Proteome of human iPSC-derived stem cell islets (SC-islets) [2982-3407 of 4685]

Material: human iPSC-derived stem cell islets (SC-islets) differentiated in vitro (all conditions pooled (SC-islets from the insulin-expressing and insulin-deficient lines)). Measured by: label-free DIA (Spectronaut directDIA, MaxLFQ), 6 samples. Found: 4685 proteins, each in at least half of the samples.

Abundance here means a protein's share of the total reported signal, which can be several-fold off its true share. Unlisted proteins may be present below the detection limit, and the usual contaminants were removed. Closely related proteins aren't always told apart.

TXN2: 23 ppm; HOOK1: 23 ppm; SARG: 23 ppm; ARHGEF7: 23 ppm; PEX11B: 23 ppm; AGO1: 23 ppm; GNA11: 23 ppm; MAP4K4: 23 ppm; PRR15: 23 ppm; E2F4: 23 ppm; MT-ND4: 23 ppm; ZC2HC1A: 23 ppm; USP24: 23 ppm; CUL2: 23 ppm; PTGR1: 23 ppm; TICAM2/TMED7: 23 ppm; ZFR: 23 ppm.
MRPS24: 23 ppm; DNAJC13: 23 ppm; PHACTR2: 23 ppm; RPAP3: 23 ppm; CBLN1: 23 ppm; P3H4: 22 ppm; SZRD1: 22 ppm; PM20D2: 22 ppm; CCDC90B: 22 ppm; KRR1: 22 ppm; PLGRKT: 22 ppm; NBEAL2: 22 ppm; STAT3: 22 ppm; RAB5A: 22 ppm; CUL7: 22 ppm; EEA1: 22 ppm; MRPL38: 22 ppm.
NIPSNAP2: 22 ppm; NRM: 22 ppm; NAE1: 22 ppm; APOL2: 22 ppm; ACBD3: 22 ppm; NDRG3: 22 ppm; SPA17: 22 ppm; PRNP: 22 ppm; NOL6: 22 ppm; STXBP6: 22 ppm; P4HA2: 22 ppm; TMX4: 22 ppm; TMEM9: 22 ppm; INTS1: 22 ppm; EIF2B3: 22 ppm; GTF3C1: 22 ppm; GOLGA4: 22 ppm.
MMP14: 22 ppm; LANCL2: 22 ppm; MBOAT7: 22 ppm; CCNY: 22 ppm; EP300: 22 ppm; AP3S1: 22 ppm; ARVCF: 22 ppm; TCF25: 22 ppm; SEH1L: 22 ppm; CDC73: 22 ppm; ZGPAT: 22 ppm; BOP1: 22 ppm; PMF1: 22 ppm; HMG20B: 22 ppm; MEX3A: 22 ppm; UTP15: 22 ppm; PAX6: 22 ppm.
RAB9A: 22 ppm; NCBP2: 22 ppm; HDDC3: 22 ppm; AP1S1: 22 ppm; RPRD2: 22 ppm; CERT1: 22 ppm; TSC22D2: 22 ppm; CASC3: 22 ppm; SNF8: 22 ppm; STC1: 22 ppm; LACTB2: 22 ppm; HBS1L: 22 ppm; OGFOD1: 21 ppm; MDC1: 21 ppm; PPAN: 21 ppm; MTFR1L: 21 ppm; SCAMP1: 21 ppm.
OGT: 21 ppm; FBXL15: 21 ppm; NDRG2: 21 ppm; NHP2: 21 ppm; VPS51: 21 ppm; MMP11: 21 ppm; DBR1: 21 ppm; GMPPB: 21 ppm; CCDC85C: 21 ppm; ERBIN: 21 ppm; USP10: 21 ppm; QRICH1: 21 ppm; FHIT: 21 ppm; VWA1: 21 ppm; PI4K2A: 21 ppm; NOL9: 21 ppm; PCF11: 21 ppm.
MFF: 21 ppm; KRI1: 21 ppm; RBM6: 21 ppm; SNX9: 21 ppm; MIEF1: 21 ppm; EMC1: 21 ppm; TMEM214: 21 ppm; CTNND2: 21 ppm; ARFGAP2: 21 ppm; MMS19: 21 ppm; UBXN6: 21 ppm; BMP1: 21 ppm; TM7SF2: 21 ppm; AKT1: 21 ppm; WASF2: 21 ppm; EARS2: 21 ppm; SIAE: 21 ppm.
ELP3: 21 ppm; WDR48: 21 ppm; NOC2L: 21 ppm; WASHC4: 21 ppm; ROCK1: 21 ppm; ACOT9: 21 ppm; FAM120A: 21 ppm; GOLGA3: 21 ppm; NAT1: 21 ppm; NKAP: 21 ppm; CWF19L1: 21 ppm; ATP8A1: 21 ppm; COQ8A: 20 ppm; MAIP1: 20 ppm; SUPT7L: 20 ppm; LRSAM1: 20 ppm; ZNF503: 20 ppm.
KNSTRN: 20 ppm; LNPK: 20 ppm; ZCCHC8: 20 ppm; WASF3: 20 ppm; SERPINB9: 20 ppm; RABEP2: 20 ppm; RBBP5: 20 ppm; ZW10: 20 ppm; SPINT2: 20 ppm; CCDC93: 20 ppm; HSD17B7: 20 ppm; TRIM25: 20 ppm; DIS3L2: 20 ppm; BCL2L1: 20 ppm; PTS: 20 ppm; PRPF18: 20 ppm; VPS37A: 20 ppm.
GCLM: 20 ppm; TMEM30A: 20 ppm; FADS2: 20 ppm; HEATR3: 20 ppm; YTHDC1: 20 ppm; DTNBP1: 20 ppm; TACSTD2: 20 ppm; NCK1: 20 ppm; INTS6: 20 ppm; GATAD2B: 20 ppm; SLC38A10: 20 ppm; FOXP4: 20 ppm; NRBF2: 20 ppm; FAM118B: 20 ppm; NOP14: 20 ppm; OCLN: 20 ppm; SRPK1: 20 ppm.
ATN1: 20 ppm; MTHFS: 20 ppm; CDKN2AIP: 20 ppm; TPRKB: 20 ppm; ISOC2: 20 ppm; CHORDC1: 20 ppm; MAN2B2: 20 ppm; RAI14: 20 ppm; DNAJB9: 20 ppm; NDUFC1: 20 ppm; SSU72: 20 ppm; GCC1: 20 ppm; HS2ST1: 20 ppm; NBAS: 20 ppm; TPPP: 20 ppm; GALT: 20 ppm; NOPCHAP1: 20 ppm.
RAB8B: 20 ppm; MRPL54: 20 ppm; ILVBL: 20 ppm; SERPINF1: 20 ppm; ITM2B: 20 ppm; PBX2: 20 ppm; GIT2: 20 ppm; TP53BP2: 20 ppm; CSRP2: 20 ppm; EPB41L1: 20 ppm; PPP1R13L: 20 ppm; TRIM33: 19 ppm; LUC7L3: 19 ppm; SKIC3: 19 ppm; RACGAP1: 19 ppm; CARD19: 19 ppm; GTF2A1: 19 ppm.
DTX3L: 19 ppm; ANKLE2: 19 ppm; PHF23: 19 ppm; IAH1: 19 ppm; PDE12: 19 ppm; PURB: 19 ppm; CRTC1: 19 ppm; SALL2: 19 ppm; DTD1: 19 ppm; EFL1: 19 ppm; DOP1B: 19 ppm; COLGALT1: 19 ppm; INTS5: 19 ppm; STAG2: 19 ppm; DNPEP: 19 ppm; NNAT: 19 ppm, seen in 4 of 6; SPTLC1: 19 ppm.
SPTLC2: 19 ppm; NISCH: 19 ppm; NDUFS7: 19 ppm; TOR1AIP2: 19 ppm; SLC35B1: 19 ppm; LIN28B: 19 ppm; MRPS35: 19 ppm; CLK4: 19 ppm; LMF2: 19 ppm; MPRIP: 19 ppm; ROBO1: 19 ppm; IQGAP2: 19 ppm; TARDBP: 19 ppm; ENPP1: 19 ppm; USF1: 19 ppm; CBLL1: 19 ppm; SMARCA2: 19 ppm.
GOLPH3: 19 ppm; SARM1: 19 ppm; SCAF4: 19 ppm; CCDC9: 19 ppm; VPS11: 19 ppm; TAF6: 19 ppm; SPTY2D1: 19 ppm; SEC63: 19 ppm; TRIP11: 19 ppm; SORBS1: 19 ppm; DNTTIP2: 19 ppm; L1TD1: 19 ppm; CDC123: 19 ppm; COQ5: 19 ppm; SPOUT1: 18 ppm; ERG28: 18 ppm; CC2D1A: 18 ppm.
NSMCE4A: 18 ppm; ZNF768: 18 ppm; GCDH: 18 ppm; NUP188: 18 ppm; CAMK1: 18 ppm; TSR1: 18 ppm; NDUFB11: 18 ppm; RAB25: 18 ppm; BUD23: 18 ppm; SNX24: 18 ppm; MRPL42: 18 ppm; GCK: 18 ppm; CA4: 18 ppm; SAAL1: 18 ppm; CUSTOS: 18 ppm; TXNDC9: 18 ppm; SELENOS: 18 ppm.
LRRC57: 18 ppm; MT-ND5: 18 ppm; AARS2: 18 ppm; SPC24: 18 ppm; SACM1L: 18 ppm; GNA13: 18 ppm; LNPEP: 18 ppm; ATP7B: 18 ppm; POMP: 18 ppm; RBM27: 18 ppm; DCN: 18 ppm; PACS1: 18 ppm; C2CD5: 18 ppm; SDE2: 18 ppm; SQSTM1: 18 ppm; NARF: 18 ppm; LLGL2: 18 ppm.
VAMP4: 18 ppm; TCF3: 18 ppm; RPIA: 18 ppm; LARP7: 18 ppm; COIL: 18 ppm; GRN: 18 ppm; WIZ: 18 ppm; MFN1: 18 ppm; PPM1H: 18 ppm; CCDC174: 18 ppm; TFAP2A: 18 ppm, seen in 5 of 6; NCOR1: 18 ppm; GOLT1B: 18 ppm; TSKU: 18 ppm; CAPN7: 18 ppm; CORO1C: 18 ppm; GPSM1: 18 ppm.
GTPBP1: 18 ppm; CLPB: 18 ppm; OLFML3: 18 ppm; HOOK2: 18 ppm; BLOC1S1: 18 ppm; INTS3: 18 ppm; SEPTIN3: 18 ppm; POMK: 18 ppm; MRPL37: 18 ppm; DCAF13: 18 ppm; GINS4: 18 ppm; RECQL: 18 ppm; DDX20: 18 ppm; LCLAT1: 18 ppm; SORT1: 18 ppm; NAA35: 18 ppm; GTF2E1: 18 ppm.
SERPINE2: 18 ppm; FGFR1OP2: 18 ppm; C1orf198: 18 ppm; MDN1: 18 ppm; NOB1: 18 ppm; EHMT2: 18 ppm; ATG5: 17 ppm; ZNF185: 17 ppm; AMPH: 17 ppm; ITGA1: 17 ppm; USP47: 17 ppm; SREK1: 17 ppm; ABRAXAS2: 17 ppm; YARS2: 17 ppm; FAM234A: 17 ppm; AAMDC: 17 ppm; CHDH: 17 ppm.
WDR44: 17 ppm; COG3: 17 ppm, seen in 5 of 6; S100A4: 17 ppm; AP3M1: 17 ppm; THOC6: 17 ppm; SLC9A6: 17 ppm; GPT2: 17 ppm; ZC3HC1: 17 ppm; RHOT1: 17 ppm; WASF1: 17 ppm; MRPS33: 17 ppm; PNO1: 17 ppm; MED1: 17 ppm; ARHGAP8: 17 ppm; LAMB2: 17 ppm; CMTR1: 17 ppm; ARID1B: 17 ppm.
ZKSCAN1: 17 ppm; TTC27: 17 ppm; HAUS1: 17 ppm; C8orf82: 17 ppm; NID2: 17 ppm; LHPP: 17 ppm; MRPL23: 17 ppm; GNPAT: 17 ppm; KPNA4: 17 ppm; ING1: 17 ppm; ASH2L: 17 ppm; CNOT7: 17 ppm; LMAN2L: 17 ppm; SLC4A4: 17 ppm; BCL9: 17 ppm; ASCC1: 17 ppm; PIGT: 17 ppm.
DHX29: 17 ppm; KIF11: 17 ppm; BICD2: 17 ppm; MRPL39: 17 ppm; SIRPA: 17 ppm; UBE2G2: 17 ppm; NKRF: 17 ppm; GET4: 17 ppm; TRIM2: 17 ppm; KIAA1143: 17 ppm; BSDC1: 17 ppm; FXR2: 17 ppm; CFAP20: 17 ppm; RABL3: 17 ppm; PRKAR2B: 17 ppm; ING5: 17 ppm; PLXNA2: 17 ppm.
SLC34A2: 17 ppm; SEZ6L: 17 ppm; RAP1GAP: 17 ppm; CWC27: 17 ppm; TP53RK: 17 ppm; ANKFY1: 17 ppm; METTL13: 17 ppm; SIL1: 17 ppm; BOD1L1: 17 ppm; CLIC3: 17 ppm; SP3: 17 ppm; WDR43: 17 ppm; PEX5: 17 ppm; RDH13: 17 ppm; EXOC5: 17 ppm; CLN5: 17 ppm; PFKP: 17 ppm.
MCMBP: 17 ppm; ABCB7: 17 ppm; VPS13C: 17 ppm; FKBPL: 16 ppm; NFYC: 16 ppm; FUT11: 16 ppm; SMAD4: 16 ppm; SDSL: 16 ppm; FADS1: 16 ppm; IKBIP: 16 ppm; PAK4: 16 ppm; RPS6KA1: 16 ppm; RUSF1: 16 ppm; LCOR: 16 ppm; NDUFS4: 16 ppm; SEPTIN10: 16 ppm; ALG5: 16 ppm.
UBXN4: 16 ppm.